== Proteins of laser-microdissected crypt regions from mouse small intestine [1-165 of 995] ==

Crypt bases of mouse small intestine, where Paneth cells sit alongside stem cells, were captured by laser microdissection from toluidine blue-stained frozen sections and analysed by label-free proteomics. Paneth cells secrete antimicrobial proteins such as alpha-defensins (cryptdins) and lysozyme into the crypt lumen.

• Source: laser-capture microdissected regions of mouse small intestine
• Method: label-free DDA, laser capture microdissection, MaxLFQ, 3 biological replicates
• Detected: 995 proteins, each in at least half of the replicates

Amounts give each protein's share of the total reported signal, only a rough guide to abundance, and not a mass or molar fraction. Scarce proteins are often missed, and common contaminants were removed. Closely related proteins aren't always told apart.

{"gene": "H2ac4", "protein_name": "Histone H2A type 1-B", "share (ppm)": 92000}
{"gene": "H4c1", "protein_name": "Histone H4", "share (ppm)": 70000}
{"gene": "H2bc7", "protein_name": "Histone H2B type 1-F/J/L", "share (ppm)": 54000}
{"gene": "Cltc", "protein_name": "Clathrin heavy chain 1", "share (ppm)": 43000}
{"gene": "Itln1", "protein_name": "Intelectin-1a", "share (ppm)": 18000}
{"gene": "Mvp", "protein_name": "Major vault protein", "share (ppm)": 13000}
{"gene": "Lgals2", "protein_name": "Galectin-2", "share (ppm)": 12000}
{"gene": "Acta2", "protein_name": "Actin, aortic smooth muscle", "share (ppm)": 11000}
{"gene": "Chd4", "protein_name": "Chromodomain-helicase-DNA-binding protein 4", "share (ppm)": 9200}
{"gene": "Ddost", "protein_name": "Dolichyl-diphosphooligosaccharide--protein glycosyltransferase 48 kDa subunit", "share (ppm)": 8800}
{"gene": "Ywhag", "protein_name": "14-3-3 protein gamma", "share (ppm)": 8300}
{"gene": "Rplp2", "protein_name": "Large ribosomal subunit protein P2", "share (ppm)": 8000}
{"gene": "Slc25a5", "protein_name": "ADP/ATP translocase 2", "share (ppm)": 7500}
{"gene": "Tuba1a", "protein_name": "Tubulin alpha-1A chain", "share (ppm)": 7000}
{"gene": "Myh9", "protein_name": "Myosin-9", "share (ppm)": 6600}
{"gene": "Cse1l", "protein_name": "Exportin-2", "share (ppm)": 6300}
{"gene": "Calm1", "protein_name": "Calmodulin-1", "share (ppm)": 6000}
{"gene": "Myh11", "protein_name": "Myosin-11", "share (ppm)": 5400}
{"gene": "Ssr4", "protein_name": "Translocon-associated protein subunit delta", "share (ppm)": 4700}
{"gene": "Defa29", "protein_name": "Alpha-defensin 29", "share (ppm)": 4600}
{"gene": "Mptx1", "protein_name": "Mucosal pentraxin", "share (ppm)": 4600}
{"gene": "H3c1", "protein_name": "Histone H3.1", "share (ppm)": 4500}
{"gene": "H2ac20", "protein_name": "Histone H2A type 2-C", "share (ppm)": 4400}
{"gene": "Krt8", "protein_name": "Keratin, type II cytoskeletal 8", "share (ppm)": 4300}
{"gene": "Hspa8", "protein_name": "Heat shock cognate 71 kDa protein", "share (ppm)": 4200}
{"gene": "Agr2", "protein_name": "Anterior gradient protein 2 homolog", "share (ppm)": 4100}
{"gene": "Rps3a", "protein_name": "Small ribosomal subunit protein eS1", "share (ppm)": 4000}
{"gene": "Atp5pb", "protein_name": "ATP synthase peripheral stalk subunit b, mitochondrial", "share (ppm)": 3700}
{"gene": "Rpl4", "protein_name": "Large ribosomal subunit protein uL4", "share (ppm)": 3700}
{"gene": "Hyou1", "protein_name": "Hypoxia up-regulated protein 1", "share (ppm)": 3700}
{"gene": "Rplp0", "protein_name": "Large ribosomal subunit protein uL10", "share (ppm)": 3700}
{"gene": "Rpl14", "protein_name": "Large ribosomal subunit protein eL14", "share (ppm)": 3600}
{"gene": "Tubb5", "protein_name": "Tubulin beta-5 chain", "share (ppm)": 3500}
{"gene": "Tmed10", "protein_name": "Transmembrane emp24 domain-containing protein 10", "share (ppm)": 3500}
{"gene": "Vwa5a", "protein_name": "von Willebrand factor A domain-containing protein 5A", "share (ppm)": 3500}
{"gene": "Vim", "protein_name": "Vimentin", "share (ppm)": 3400}
{"gene": "H2ax", "protein_name": "Histone H2AX", "share (ppm)": 3300}
{"gene": "Tuba1b", "protein_name": "Tubulin alpha-1B chain", "share (ppm)": 3300}
{"gene": "Tgm2", "protein_name": "Protein-glutamine gamma-glutamyltransferase 2", "share (ppm)": 3300}
{"gene": "Canx", "protein_name": "Calnexin", "share (ppm)": 3200}
{"gene": "Atp5mf", "protein_name": "ATP synthase F(0) complex subunit f, mitochondrial", "share (ppm)": 3100}
{"gene": "Lgals4", "protein_name": "Galectin-4", "share (ppm)": 3000}
{"gene": "Tomm22", "protein_name": "Mitochondrial import receptor subunit TOM22 homolog", "share (ppm)": 2900}
{"gene": "Acin1", "protein_name": "Apoptotic chromatin condensation inducer in the nucleus", "share (ppm)": 2900}
{"gene": "Phb1", "protein_name": "Prohibitin 1", "share (ppm)": 2800}
{"gene": "Hnrnpm", "protein_name": "Heterogeneous nuclear ribonucleoprotein M", "share (ppm)": 2800}
{"gene": "Lrrc59", "protein_name": "Leucine-rich repeat-containing protein 59", "share (ppm)": 2800}
{"gene": "P4hb", "protein_name": "Protein disulfide-isomerase", "share (ppm)": 2800}
{"gene": "Cdh17", "protein_name": "Cadherin-17", "share (ppm)": 2800}
{"gene": "Col6a2", "protein_name": "Collagen alpha-2(VI) chain", "share (ppm)": 2800}
{"gene": "Atp1b1", "protein_name": "Sodium/potassium-transporting ATPase subunit beta-1", "share (ppm)": 2700}
{"gene": "Cavin1", "protein_name": "Caveolae-associated protein 1", "share (ppm)": 2600}
{"gene": "Mtco2", "protein_name": "Cytochrome c oxidase subunit 2", "share (ppm)": 2600}
{"gene": "Des", "protein_name": "Desmin", "share (ppm)": 2600}
{"gene": "Krt19", "protein_name": "Keratin, type I cytoskeletal 19", "share (ppm)": 2600}
{"gene": "Rrbp1", "protein_name": "Ribosome-binding protein 1", "share (ppm)": 2600}
{"gene": "Col1a1", "protein_name": "Collagen alpha-1(I) chain", "share (ppm)": 2600}
{"gene": "Rpn1", "protein_name": "Dolichyl-diphosphooligosaccharide--protein glycosyltransferase subunit 1", "share (ppm)": 2500}
{"gene": "Sptan1", "protein_name": "Spectrin alpha chain, non-erythrocytic 1", "share (ppm)": 2500}
{"gene": "Tuba4a", "protein_name": "Tubulin alpha-4A chain", "share (ppm)": 2500}
{"gene": "Atp5f1a", "protein_name": "ATP synthase F(1) complex subunit alpha, mitochondrial", "share (ppm)": 2500}
{"gene": "Acta1", "protein_name": "Actin, alpha skeletal muscle", "share (ppm)": 2400}
{"gene": "Hspa5", "protein_name": "Endoplasmic reticulum chaperone BiP", "share (ppm)": 2400}
{"gene": "Macroh2a1", "protein_name": "Core histone macro-H2A.1", "share (ppm)": 2400}
{"gene": "Atp1a1", "protein_name": "Sodium/potassium-transporting ATPase subunit alpha-1", "share (ppm)": 2400}
{"gene": "Defa24", "protein_name": "Alpha-defensin 24", "share (ppm)": 2400}
{"gene": "Rpn2", "protein_name": "Dolichyl-diphosphooligosaccharide--protein glycosyltransferase subunit 2", "share (ppm)": 2300}
{"gene": "Rpsa", "protein_name": "Small ribosomal subunit protein uS2", "share (ppm)": 2200}
{"gene": "Rpl10a", "protein_name": "Large ribosomal subunit protein uL1", "share (ppm)": 2200}
{"gene": "Tmed2", "protein_name": "Transmembrane emp24 domain-containing protein 2", "share (ppm)": 2200}
{"gene": "Flna", "protein_name": "Filamin-A", "share (ppm)": 2200}
{"gene": "Dad1", "protein_name": "Dolichyl-diphosphooligosaccharide--protein glycosyltransferase subunit DAD1", "share (ppm)": 2200}
{"gene": "Rpl6", "protein_name": "Large ribosomal subunit protein eL6", "share (ppm)": 2200}
{"gene": "Plin3", "protein_name": "Perilipin-3", "share (ppm)": 2100}
{"gene": "Vdac3", "protein_name": "Non-selective voltage-gated ion channel VDAC3", "share (ppm)": 2100}
{"gene": "Cdh1", "protein_name": "Cadherin-1", "share (ppm)": 2100}
{"gene": "Rpl9", "protein_name": "Large ribosomal subunit protein uL6", "share (ppm)": 2000}
{"gene": "Col6a1", "protein_name": "Collagen alpha-1(VI) chain", "share (ppm)": 2000}
{"gene": "Hm13", "protein_name": "Signal peptide peptidase", "share (ppm)": 1900}
{"gene": "Cox4i1", "protein_name": "Cytochrome c oxidase subunit 4 isoform 1, mitochondrial", "share (ppm)": 1900}
{"gene": "Rps17", "protein_name": "Small ribosomal subunit protein eS17", "share (ppm)": 1900}
{"gene": "Rps26", "protein_name": "Small ribosomal subunit protein eS26", "share (ppm)": 1900}
{"gene": "Slc25a4", "protein_name": "ADP/ATP translocase 1", "share (ppm)": 1800}
{"gene": "Rab1a", "protein_name": "Ras-related protein Rab-1A", "share (ppm)": 1800}
{"gene": "Defa3", "protein_name": "Alpha-defensin 3", "share (ppm)": 1800}
{"gene": "Rap1a", "protein_name": "Ras-related protein Rap-1A", "share (ppm)": 1800}
{"gene": "Phb2", "protein_name": "Prohibitin-2", "share (ppm)": 1800}
{"gene": "Rps9", "protein_name": "Small ribosomal subunit protein uS4", "share (ppm)": 1700}
{"gene": "Npm1", "protein_name": "Nucleophosmin", "share (ppm)": 1700}
{"gene": "Rpl11", "protein_name": "Large ribosomal subunit protein uL5", "share (ppm)": 1700}
{"gene": "Tm9sf2", "protein_name": "Transmembrane 9 superfamily member 2", "share (ppm)": 1700}
{"gene": "Rps4x", "protein_name": "Small ribosomal subunit protein eS4", "share (ppm)": 1700}
{"gene": "Slc12a2", "protein_name": "Solute carrier family 12 member 2", "share (ppm)": 1700}
{"gene": "Rpl27", "protein_name": "Large ribosomal subunit protein eL27", "share (ppm)": 1700}
{"gene": "Epcam", "protein_name": "Epithelial cell adhesion molecule", "share (ppm)": 1700}
{"gene": "Ssr1", "protein_name": "Translocon-associated protein subunit alpha", "share (ppm)": 1600}
{"gene": "Bgn", "protein_name": "Biglycan", "share (ppm)": 1600}
{"gene": "Rab7a", "protein_name": "Ras-related protein Rab-7a", "share (ppm)": 1600}
{"gene": "Lum", "protein_name": "Lumican", "share (ppm)": 1600}
{"gene": "Mlec", "protein_name": "Malectin", "share (ppm)": 1600}
{"gene": "Myof", "protein_name": "Myoferlin", "share (ppm)": 1600}
{"gene": "Lyz1", "protein_name": "Lysozyme C-1", "share (ppm)": 1600}
{"gene": "Rpl7a", "protein_name": "Large ribosomal subunit protein eL8", "share (ppm)": 1500}
{"gene": "Rpl7", "protein_name": "Large ribosomal subunit protein uL30", "share (ppm)": 1500}
{"gene": "Rps8", "protein_name": "Small ribosomal subunit protein eS8", "share (ppm)": 1500}
{"gene": "Atp2a2", "protein_name": "Sarcoplasmic/endoplasmic reticulum calcium ATPase 2", "share (ppm)": 1500}
{"gene": "Smc3", "protein_name": "Structural maintenance of chromosomes protein 3", "share (ppm)": 1500}
{"gene": "Eef2", "protein_name": "Elongation factor 2", "share (ppm)": 1500}
{"gene": "Myl6", "protein_name": "Myosin light polypeptide 6", "share (ppm)": 1500}
{"gene": "Prdx4", "protein_name": "Peroxiredoxin-4", "share (ppm)": 1500}
{"gene": "Vdac1", "protein_name": "Non-selective voltage-gated ion channel VDAC1", "share (ppm)": 1400}
{"gene": "Ndufa9", "protein_name": "NADH dehydrogenase [ubiquinone] 1 alpha subcomplex subunit 9, mitochondrial", "share (ppm)": 1400}
{"gene": "Cdc42bpb", "protein_name": "Serine/threonine-protein kinase MRCK beta", "share (ppm)": 1400}
{"gene": "Rab3d", "protein_name": "Ras-related protein Rab-3D", "share (ppm)": 1400}
{"gene": "Rpl12", "protein_name": "Large ribosomal subunit protein uL11", "share (ppm)": 1400}
{"gene": "Cope", "protein_name": "Coatomer subunit epsilon", "share (ppm)": 1400}
{"gene": "Anxa4", "protein_name": "Annexin A4", "share (ppm)": 1400}
{"gene": "Arf3", "protein_name": "ADP-ribosylation factor 3", "share (ppm)": 1400}
{"gene": "Atp5mg", "protein_name": "ATP synthase F(0) complex subunit g, mitochondrial", "share (ppm)": 1400}
{"gene": "Rpl13a", "protein_name": "Large ribosomal subunit protein uL13", "share (ppm)": 1400}
{"gene": "Ergic1", "protein_name": "Endoplasmic reticulum-Golgi intermediate compartment protein 1", "share (ppm)": 1300}
{"gene": "Defa9", "protein_name": "Alpha-defensin 9", "share (ppm)": 1300}
{"gene": "Dhx9", "protein_name": "ATP-dependent RNA helicase A", "share (ppm)": 1300}
{"gene": "Hadha", "protein_name": "Trifunctional enzyme subunit alpha, mitochondrial", "share (ppm)": 1300}
{"gene": "Ctnna1", "protein_name": "Catenin alpha-1", "share (ppm)": 1300}
{"gene": "Rpl23a", "protein_name": "Large ribosomal subunit protein uL23", "share (ppm)": 1300}
{"gene": "Ctnnb1", "protein_name": "Catenin beta-1", "share (ppm)": 1300}
{"gene": "Lamc1", "protein_name": "Laminin subunit gamma-1", "share (ppm)": 1300}
{"gene": "Eif3a", "protein_name": "Eukaryotic translation initiation factor 3 subunit A", "share (ppm)": 1300}
{"gene": "Actb", "protein_name": "Actin, cytoplasmic 1", "share (ppm)": 1300}
{"gene": "Hnrnpu", "protein_name": "Heterogeneous nuclear ribonucleoprotein U", "share (ppm)": 1300}
{"gene": "Cast", "protein_name": "Calpastatin", "share (ppm)": 1200}
{"gene": "Defa5", "protein_name": "Alpha-defensin 5", "share (ppm)": 1200}
{"gene": "Cfap44", "protein_name": "Cilia- and flagella-associated protein 44", "share (ppm)": 1200}
{"gene": "Hsd17b12", "protein_name": "Very-long-chain 3-oxoacyl-CoA reductase", "share (ppm)": 1200}
{"gene": "Rpl3", "protein_name": "Large ribosomal subunit protein uL3", "share (ppm)": 1200}
{"gene": "Iqgap1", "protein_name": "Ras GTPase-activating-like protein IQGAP1", "share (ppm)": 1200}
{"gene": "Rps6", "protein_name": "Small ribosomal subunit protein eS6", "share (ppm)": 1200}
{"gene": "Tpm1", "protein_name": "Tropomyosin alpha-1 chain", "share (ppm)": 1200}
{"gene": "Rps16", "protein_name": "Small ribosomal subunit protein uS9", "share (ppm)": 1200}
{"gene": "Stt3a", "protein_name": "Dolichyl-diphosphooligosaccharide--protein glycosyltransferase subunit STT3A", "share (ppm)": 1200}
{"gene": "Tram1", "protein_name": "Translocating chain-associated membrane protein 1", "share (ppm)": 1200}
{"gene": "Srsf7", "protein_name": "Serine/arginine-rich splicing factor 7", "share (ppm)": 1200}
{"gene": "Cdc42", "protein_name": "Cell division control protein 42 homolog", "share (ppm)": 1200}
{"gene": "Tpm2", "protein_name": "Tropomyosin beta chain", "share (ppm)": 1200}
{"gene": "Atp5f1b", "protein_name": "ATP synthase F(1) complex catalytic subunit beta, mitochondrial", "share (ppm)": 1200}
{"gene": "Hnrnpa2b1", "protein_name": "Heterogeneous nuclear ribonucleoproteins A2/B1", "share (ppm)": 1100}
{"gene": "Emc1", "protein_name": "ER membrane protein complex subunit 1", "share (ppm)": 1100}
{"gene": "Pdia6", "protein_name": "Protein disulfide-isomerase A6", "share (ppm)": 1100}
{"gene": "Lmnb1", "protein_name": "Lamin-B1", "share (ppm)": 1100}
{"gene": "Tln1", "protein_name": "Talin-1", "share (ppm)": 1100}
{"gene": "Hspa9", "protein_name": "Stress-70 protein, mitochondrial", "share (ppm)": 1100}
{"gene": "Defa23", "protein_name": "Alpha-defensin 23", "share (ppm)": 1000}
{"gene": "Hnrnph1", "protein_name": "Heterogeneous nuclear ribonucleoprotein H", "share (ppm)": 1000}
{"gene": "Safb", "protein_name": "Scaffold attachment factor B1", "share (ppm)": 1000}
{"gene": "Eef1b", "protein_name": "Elongation factor 1-beta", "share (ppm)": 1000}
{"gene": "Sec22b", "protein_name": "Vesicle-trafficking protein SEC22b", "share (ppm)": 1000}
{"gene": "Hnrnpf", "protein_name": "Heterogeneous nuclear ribonucleoprotein F", "share (ppm)": 1000}
{"gene": "Tgfbi", "protein_name": "Transforming growth factor-beta-induced protein ig-h3", "share (ppm)": 1000}
{"gene": "Hnrnpa3", "protein_name": "Heterogeneous nuclear ribonucleoprotein A3", "share (ppm)": 1000}
{"gene": "H2az1", "protein_name": "Histone H2A.Z", "share (ppm)": 1000}
{"gene": "Alb", "protein_name": "Albumin", "share (ppm)": 990}
{"gene": "Hnrnpc", "protein_name": "Heterogeneous nuclear ribonucleoproteins C1/C2", "share (ppm)": 980}
{"gene": "Rpl13", "protein_name": "Large ribosomal subunit protein eL13", "share (ppm)": 970}
{"gene": "Prdx2", "protein_name": "Peroxiredoxin-2", "share (ppm)": 970}

Secreted antimicrobial and mucosal-defence proteins appear high in this list: intelectin-1a, mucosal pentraxin, alpha-defensin 29 and the secretory-pathway protein AGR2. Many ER and translocon proteins also rank high, including the oligosaccharyltransferase subunit DDOST, SSR4, calnexin and protein disulfide-isomerase, consistent with heavily secreting cells. The captured region is not pure Paneth cells: smooth muscle actin and myosin-11 point to neighbouring muscularis mucosae or stromal tissue.